# Tc00.1047053509005.60 Uncharacterized protein in Trypanosoma cruzi

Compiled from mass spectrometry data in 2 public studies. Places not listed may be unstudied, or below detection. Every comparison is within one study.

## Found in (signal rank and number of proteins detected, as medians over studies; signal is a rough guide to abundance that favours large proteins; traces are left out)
- amastigotes; rank 620 of 4700 (1 study)
- trypomastigotes; rank 1200 of 3400 (1 study)
- cultured cells; rank 910 of 1900 (1 study)
- cultured cells; rank 1100 of 1900 (1 study)
- epimastigotes; rank 4400 of 7500 (1 study)